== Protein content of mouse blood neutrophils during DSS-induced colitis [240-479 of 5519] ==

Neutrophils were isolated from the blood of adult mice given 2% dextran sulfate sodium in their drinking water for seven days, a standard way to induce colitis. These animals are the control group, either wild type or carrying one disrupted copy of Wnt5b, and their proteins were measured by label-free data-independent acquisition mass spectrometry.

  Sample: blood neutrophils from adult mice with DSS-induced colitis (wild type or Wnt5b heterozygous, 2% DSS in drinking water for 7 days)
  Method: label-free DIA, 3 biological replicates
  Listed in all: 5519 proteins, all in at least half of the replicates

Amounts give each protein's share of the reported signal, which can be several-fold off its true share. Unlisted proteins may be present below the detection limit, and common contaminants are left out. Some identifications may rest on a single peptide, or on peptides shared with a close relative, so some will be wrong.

symbol	protein name	abundance (%)
Rpl27a	Large ribosomal subunit protein uL15	0.052
Iqgap1	Ras GTPase-activating-like protein IQGAP1	0.052
Pnp	Purine nucleoside phosphorylase	0.052
Ptgr1	Prostaglandin reductase 1	0.051
Cnn2	Calponin-2	0.051
Ddx5	Probable ATP-dependent RNA helicase DDX5	0.05
Park7	Parkinson disease protein 7 homolog	0.05
Hck	Tyrosine-protein kinase HCK	0.05
Gca	Grancalcin	0.05
Samhd1	Deoxynucleoside triphosphate triphosphohydrolase SAMHD1	0.05
Gyg1	Glycogenin-1	0.05
Rps3	Small ribosomal subunit protein uS3	0.05
Pa2g4	Proliferation-associated protein 2G4	0.049
Srsf1	Serine/arginine-rich splicing factor 1	0.049
Mif	Macrophage migration inhibitory factor	0.049
Rab7a	Ras-related protein Rab-7a	0.049
Dlg1	Disks large homolog 1	0.048
Rpl13	Large ribosomal subunit protein eL13	0.048
Fgr	Tyrosine-protein kinase Fgr	0.048
Ptges3	Prostaglandin E synthase 3	0.048
Hnrnpf	Heterogeneous nuclear ribonucleoprotein F	0.048
Got2	Aspartate aminotransferase, mitochondrial	0.047
Hexb	Beta-hexosaminidase subunit beta	0.047
Rpl18	Large ribosomal subunit protein eL18	0.047
Rpl12	Large ribosomal subunit protein uL11	0.047
Rps8	Small ribosomal subunit protein eS8	0.047
Rasl2-9	GTP-binding nuclear protein Ran, testis-specific isoform	0.047
Atp5f1b	ATP synthase F(1) complex catalytic subunit beta, mitochondrial	0.047
Il16	Pro-interleukin-16	0.046
Cct8	T-complex protein 1 subunit theta	0.046
Copg2	Coatomer subunit gamma-2	0.046
Wipf1	WAS/WASL-interacting protein family member 1	0.046
Stmn1	Stathmin	0.046
Bop1	Ribosome biogenesis protein BOP1	0.046
Sfpq	Splicing factor, proline- and glutamine-rich	0.046
Hnrnpa1	Heterogeneous nuclear ribonucleoprotein A1	0.046
Pnkp	Bifunctional polynucleotide phosphatase/kinase	0.045
Ywhae	14-3-3 protein epsilon	0.045
Scp2	Sterol carrier protein 2	0.045
Idh1	Isocitrate dehydrogenase [NADP] cytoplasmic	0.045
Myo1f	Unconventional myosin-If	0.045
Eef1d	Elongation factor 1-delta	0.045
Aldh1b1	Aldehyde dehydrogenase X, mitochondrial	0.045
Slc25a3	Solute carrier family 25 member 3	0.044
Msra	Mitochondrial peptide methionine sulfoxide reductase	0.044
Cox5a	Cytochrome c oxidase subunit 5A, mitochondrial	0.044
Srsf2	Serine/arginine-rich splicing factor 2	0.044
Ly6c2	Lymphocyte antigen 6C2	0.043
Pdia6	Protein disulfide-isomerase A6	0.043
Mapk3	Mitogen-activated protein kinase 3	0.043
Rbm3	RNA-binding protein 3	0.043
Vamp8	Vesicle-associated membrane protein 8	0.043
B2m	Beta-2-microglobulin	0.043
Aprt	Adenine phosphoribosyltransferase	0.043
Atp6v1a	V-type proton ATPase catalytic subunit A	0.042
Hmgn2	Non-histone chromosomal protein HMG-17	0.042
Uba1	Ubiquitin-like modifier-activating enzyme 1	0.042
Gsto1	Glutathione S-transferase omega-1	0.042
Eif5a	Eukaryotic translation initiation factor 5A-1	0.042
Psma1	Proteasome subunit alpha type-1	0.042
Twf2	Twinfilin-2	0.042
Psma4	Proteasome subunit alpha type-4	0.042
Aldh3b1	Aldehyde dehydrogenase family 3 member B1	0.042
Rps13	Small ribosomal subunit protein uS15	0.042
Cyrib	CYFIP-related Rac1 interactor B	0.042
Rpl31	Large ribosomal subunit protein eL31	0.042
Rsu1	Ras suppressor protein 1	0.041
Vat1	Synaptic vesicle membrane protein VAT-1 homolog	0.041
Pabpc1	Polyadenylate-binding protein 1	0.041
Rpl22	Large ribosomal subunit protein eL22	0.041
Ube2v1	Ubiquitin-conjugating enzyme E2 variant 1	0.041
Ywhah	14-3-3 protein eta	0.041
Cd44	CD44 antigen	0.041
Snd1	Staphylococcal nuclease domain-containing protein 1	0.041
Ncl	Nucleolin	0.041
Akr1b1	Aldo-keto reductase family 1 member B1	0.041
Rps18	Small ribosomal subunit protein uS13	0.041
Flot1	Flotillin-1	0.041
Efhd2	EF-hand domain-containing protein D2	0.04
Atp2a3	Sarcoplasmic/endoplasmic reticulum calcium ATPase 3	0.04
Rnh1	Ribonuclease inhibitor	0.04
Hnrnpab	Heterogeneous nuclear ribonucleoprotein A/B	0.04
Rab27a	Ras-related protein Rab-27A	0.04
Atp6v1b2	V-type proton ATPase subunit B, brain isoform	0.04
Slc2a3	Solute carrier family 2, facilitated glucose transporter member 3	0.04
Hp1bp3	Heterochromatin protein 1-binding protein 3	0.039
Rpl7a	Large ribosomal subunit protein eL8	0.039
Adss1	Adenylosuccinate synthetase isozyme 1	0.039
Ptprc	Receptor-type tyrosine-protein phosphatase C	0.039
Gmfb	Glia maturation factor beta	0.039
Vav1	Proto-oncogene vav	0.039
Was	Actin nucleation-promoting factor WAS	0.039
Pram1	PML-RARA-regulated adapter molecule 1	0.039
Mtco2	Cytochrome c oxidase subunit 2	0.038
Prkcd	Protein kinase C delta type	0.038
Ddx39b	Spliceosome RNA helicase Ddx39b	0.038
Psme1	Proteasome activator complex subunit 1	0.038
Banf1	Barrier-to-autointegration factor	0.038
Srsf4	Serine/arginine-rich splicing factor 4	0.038
Hnrnpl	Heterogeneous nuclear ribonucleoprotein L	0.038
Rps5	Small ribosomal subunit protein uS7	0.038
Rps15a	Small ribosomal subunit protein uS8	0.037
Ckap4	Cytoskeleton-associated protein 4	0.037
Dbi	Acyl-CoA-binding protein	0.037
Kpnb1	Importin subunit beta-1	0.037
Erp29	Endoplasmic reticulum resident protein 29	0.037
Aldh3a1	Aldehyde dehydrogenase, dimeric NADP-preferring	0.037
Khsrp	Far upstream element-binding protein 2	0.037
Fmnl1	Formin-like protein 1	0.037
Psmb6	Proteasome subunit beta type-6	0.036
Hspd1	60 kDa heat shock protein, mitochondrial	0.036
Ethe1	Persulfide dioxygenase ETHE1, mitochondrial	0.036
Pdcd6ip	Programmed cell death 6-interacting protein	0.036
Rps27l	Small ribosomal subunit protein eS27-like	0.036
Cct2	T-complex protein 1 subunit beta	0.035
Dnm2	Dynamin-2	0.035
Plch1	1-phosphatidylinositol 4,5-bisphosphate phosphodiesterase eta-1	0.035
Cox4i1	Cytochrome c oxidase subunit 4 isoform 1, mitochondrial	0.035
Rps14	Small ribosomal subunit protein uS11	0.035
Rpl7	Large ribosomal subunit protein uL30	0.035
Cs	Citrate synthase, mitochondrial	0.035
Lpcat2	Lysophosphatidylcholine acyltransferase 2	0.035
Junb	Transcription factor JunB	0.035
Rps12	Small ribosomal subunit protein eS12	0.035
Tubb3	Tubulin beta-3 chain	0.035
Plp2	Proteolipid protein 2	0.035
Rplp2	Large ribosomal subunit protein P2	0.035
Rps21	Small ribosomal subunit protein eS21	0.035
Sqor	Sulfide:quinone oxidoreductase, mitochondrial	0.035
Phgdh	D-3-phosphoglycerate dehydrogenase	0.035
Apobr	Apolipoprotein B receptor	0.035
Flot2	Flotillin-2	0.035
Ctsb	Cathepsin B	0.034
Cct4	T-complex protein 1 subunit delta	0.034
Hnrnpm	Heterogeneous nuclear ribonucleoprotein M	0.034
Pgp	Glycerol-3-phosphate phosphatase	0.034
Rpl10	Large ribosomal subunit protein uL16	0.034
Xdh	Xanthine dehydrogenase/oxidase	0.033
Pgls	6-phosphogluconolactonase	0.033
Prdx1	Peroxiredoxin-1	0.033
Rps3a	Small ribosomal subunit protein eS1	0.033
Vps35	Vacuolar protein sorting-associated protein 35	0.033
Rps2	Small ribosomal subunit protein uS5	0.033
Synj1	Synaptojanin-1	0.033
Hexa	Beta-hexosaminidase subunit alpha	0.033
Clta	Clathrin light chain A	0.033
Rps6	Small ribosomal subunit protein eS6	0.033
Ywhag	14-3-3 protein gamma	0.032
Rab6a	Ras-related protein Rab-6A	0.032
Plscr1	Phospholipid scramblase 1	0.032
Nherf1	Na(+)/H(+) exchange regulatory cofactor NHE-RF1	0.032
Cct3	T-complex protein 1 subunit gamma	0.032
Ptbp3	Polypyrimidine tract-binding protein 3	0.032
Impa1	Inositol monophosphatase 1	0.032
Rab1a	Ras-related protein Rab-1A	0.032
Fmo5	Flavin-containing monooxygenase 5	0.032
Srsf7	Serine/arginine-rich splicing factor 7	0.032
Sod1	Superoxide dismutase [Cu-Zn]	0.032
Arhgef1	Rho guanine nucleotide exchange factor 1	0.032
Hk1	Hexokinase-1	0.032
Gnb5	Guanine nucleotide-binding protein subunit beta-5	0.032
Abracl	Costars family protein ABRACL	0.032
Dbnl	Drebrin-like protein	0.032
Nono	Non-POU domain-containing octamer-binding protein	0.032
Cox6b1	Cytochrome c oxidase subunit 6B1	0.032
Atp5f1d	ATP synthase F(1) complex subunit delta, mitochondrial	0.032
Rps9	Small ribosomal subunit protein uS4	0.031
Dok3	Docking protein 3	0.031
Skap2	Src kinase-associated phosphoprotein 2	0.031
Ceacam1	Cell adhesion molecule CEACAM1	0.031
Pak2	Serine/threonine-protein kinase PAK 2	0.031
Sarnp	SAP domain-containing ribonucleoprotein	0.031
Eif2s3x	Eukaryotic translation initiation factor 2 subunit 3, X-linked	0.031
Rps23	Small ribosomal subunit protein uS12	0.031
Prpf31	U4/U6 small nuclear ribonucleoprotein Prp31	0.031
Stip1	Stress-induced-phosphoprotein 1	0.03
Hk2	Hexokinase-2	0.03
Rpl3	Large ribosomal subunit protein uL3	0.03
Eef1g	Elongation factor 1-gamma	0.03
Ap2b1	AP-2 complex subunit beta	0.03
S100a13	Protein S100-A13	0.03
Rps7	Small ribosomal subunit protein eS7	0.03
Psma5	Proteasome subunit alpha type-5	0.03
Rps16	Small ribosomal subunit protein uS9	0.03
Dhrs1	Dehydrogenase/reductase SDR family member 1	0.03
Npepps	Puromycin-sensitive aminopeptidase	0.029
Rpl23a	Large ribosomal subunit protein uL23	0.029
Dynll1	Dynein light chain 1, cytoplasmic	0.029
Arrb2	Beta-arrestin-2	0.029
Sptbn1	Spectrin beta chain, non-erythrocytic 1	0.029
Rpl26	Large ribosomal subunit protein uL24	0.029
Mmp16	Matrix metalloproteinase-16	0.029
Ezr	Ezrin	0.029
Ube2n	Ubiquitin-conjugating enzyme E2 N	0.029
Snx6	Sorting nexin-6	0.029
Rcc2	Protein RCC2	0.029
Ctsz	Cathepsin Z	0.029
Rpl23	Large ribosomal subunit protein uL14	0.029
Ppib	Peptidyl-prolyl cis-trans isomerase B	0.029
Esd	S-formylglutathione hydrolase	0.029
Gltp	Glycolipid transfer protein	0.029
Rpl30	Large ribosomal subunit protein eL30	0.029
Rpl19	Large ribosomal subunit protein eL19	0.029
Ada	Adenosine deaminase	0.028
Plec	Plectin	0.028
Rps20	Small ribosomal subunit protein uS10	0.028
C5ar1	C5a anaphylatoxin chemotactic receptor 1	0.028
Actn4	Alpha-actinin-4	0.028
Rbbp4	Histone-binding protein RBBP4	0.028
Kctd12	BTB/POZ domain-containing protein KCTD12	0.028
Ppp1cc	Serine/threonine-protein phosphatase PP1-gamma catalytic subunit	0.028
Rpl29	Large ribosomal subunit protein eL29	0.028
FAM120A	Constitutive coactivator of PPAR-gamma-like protein 1	0.028
Set	Protein SET	0.028
Cox7a2	Cytochrome c oxidase subunit 7A2, mitochondrial	0.028
Psma6	Proteasome subunit alpha type-6	0.028
Pdcd5	Programmed cell death protein 5	0.028
Rps11	Small ribosomal subunit protein uS17	0.028
Psma7	Proteasome subunit alpha type-7	0.028
Clip1	CAP-Gly domain-containing linker protein 1	0.028
Dazap1	DAZ-associated protein 1	0.027
Psmb8	Proteasome subunit beta type-8	0.027
Rpl27	Large ribosomal subunit protein eL27	0.027
Lamp2	Lysosome-associated membrane glycoprotein 2	0.027
Ahcy	Adenosylhomocysteinase	0.027
Alox5	Polyunsaturated fatty acid 5-lipoxygenase	0.027
Rab1b	Ras-related protein Rab-1B	0.027
Vdac2	Non-selective voltage-gated ion channel VDAC2	0.027
Plau	Urokinase-type plasminogen activator	0.027
Psma3	Proteasome subunit alpha type-3	0.027
Ewsr1	RNA-binding protein EWS	0.027
Atic	Bifunctional purine biosynthesis protein ATIC	0.027
Rpl17	Large ribosomal subunit protein uL22	0.027
Ppp1ca	Serine/threonine-protein phosphatase PP1-alpha catalytic subunit	0.027
Fis1	Mitochondrial fission 1 protein	0.027
Rps10	Small ribosomal subunit protein eS10	0.026
Usp5	Ubiquitin carboxyl-terminal hydrolase 5	0.026
Ppp2ca	Serine/threonine-protein phosphatase 2A catalytic subunit alpha isoform	0.026
Arcn1	Coatomer subunit delta	0.026
Mcemp1	Mast cell-expressed membrane protein 1	0.026